# DLD, Dihydrolipoyl dehydrogenase, mitochondrial in Sus scrofa

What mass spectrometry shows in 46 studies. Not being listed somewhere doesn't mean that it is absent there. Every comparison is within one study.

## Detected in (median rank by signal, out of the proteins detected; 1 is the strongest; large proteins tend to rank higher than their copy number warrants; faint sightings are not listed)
- left ventricle; rank 41 of 5000 (1 study)
- right atrium; rank 48 of 5200 (1 study)
- left atrium; rank 51 of 5200 (1 study)
- right ventricle; rank 52 of 5000 (1 study)
- oocytes; rank 74 of 1700 (1 study)
- heart; rank 83 of 1400 (1 study)
- longissimus dorsi muscle; rank 170 of 5100 (1 study)
- heart left ventricle; rank 130 of 2400 (2 studies, 76 to 180)
- kidney; rank 160 of 3300 (1 study)
- peripheral blood mononuclear cells; rank 160 of 2800 (1 study)
- fermented sausage (Sus scrofa with Lactococcus lactis); rank 130 of 1900 (1 study)
- cerebral cortex; rank 210 of 4600 (1 study)
- heart; rank 130 of 1700 (3 studies, 84 to 140)
- IPEC-J2 cells (Sus scrofa with Salmonella enterica); rank 150 of 2100 (1 study)
- IPEC-J2 cells; rank 150 of 2000 (1 study)
- sperm; rank 140 of 1700 (1 study)
- skeletal muscle (thigh); rank 160 of 1700 (1 study)
- pituitary gland; rank 300 of 6400 (1 study)
- skeletal muscle; rank 160 of 1800 (4 studies, 140 to 210)
- caudate nucleus; rank 290 of 5100 (1 study)
- skeletal muscle (upper arm); rank 170 of 1600 (1 study)
- anterior pituitary cells; rank 340 of 6400 (1 study)
- triceps brachii muscle; rank 160 of 950 (1 study)
- biceps femoris muscle; rank 160 of 910 (1 study)
- granulosa cells; rank 330 of 3700 (2 studies, 290 to 360)
- pancreatic ductal organoids; rank 500 of 8300 (1 study)
- glomerulus; rank 230 of 1400 (1 study)
- adenohypophysis; rank 360 of 2600 (1 study)
- liver; rank 430 of 3700 (2 studies, 360 to 500)
- vocal fold; rank 280 of 1600 (1 study)
- artery; rank 320 of 2100 (1 study)
- retina; rank 180 of 630 (2 studies, 160 to 200)
- pancreas; rank 650 of 6500 (2 studies, 550 to 760)
- bladder urothelium; rank 180 of 490 (1 study)
- endometrium; rank 610 of 5100 (1 study)
- liver; rank 330 of 1500 (1 study)
- lung; rank 610 of 4600 (1 study)
- sperm; rank 390 of 1800 (1 study)
- lung; rank 670 of 4200 (2 studies, 530 to 820)
- lung upper lobe; rank 600 of 2900 (1 study)
- stomach fundus; rank 550 of 2400 (1 study)
- lung lower lobe; rank 640 of 3200 (1 study)
- proximal colon; rank 690 of 3500 (1 study)
- jejunum; rank 440 of 1300 (1 study)
- muscle satellite cells; rank 660 of 2700 (1 study)
- airway leukocytes; rank 640 of 2400 (1 study)
- distal colon; rank 740 of 3200 (1 study)
- breast; rank 640 of 2200 (1 study)
- skeletal muscle; rank 420 of 780 (1 study)
- jejunum (Sus scrofa domesticus with Porcine epidemic diarrhea virus); rank 530 of 1300 (1 study)
- stomach pylorus; rank 940 of 3000 (1 study)
- cecum; rank 1100 of 3500 (1 study)
- blood plasma; rank 650 of 1000 (1 study)
- jejunum; rank 1200 of 3500 (1 study)
- small intestine submucosa; rank 840 of 1300 (1 study)
- ileum; rank 1400 of 3300 (1 study)
- duodenum; rank 1600 of 3500 (1 study)

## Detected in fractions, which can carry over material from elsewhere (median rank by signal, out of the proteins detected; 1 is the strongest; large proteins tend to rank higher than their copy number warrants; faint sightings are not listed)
- artery, decellularized extracellular matrix; rank 340 of 2400 (1 study)
- liver, microsomes; rank 240 of 1000 (2 studies, 65 to 410)
- liver, microsomes; rank 350 of 1600 (1 study)

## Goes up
- gestational day 108 vs adult [liver microsomes of Göttingen minipigs]: 1.6x (n=4)

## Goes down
- DMD exon 52 deletion vs wild type, younger than 1 week [skeletal muscle of domestic pigs]: 2x (n=4)
- Duchenne muscular dystrophy model (DMD exon 52 deletion) vs wild type [skeletal muscle (tibialis cranialis) of 3.5-month-old pigs]: 2.1x (n=3)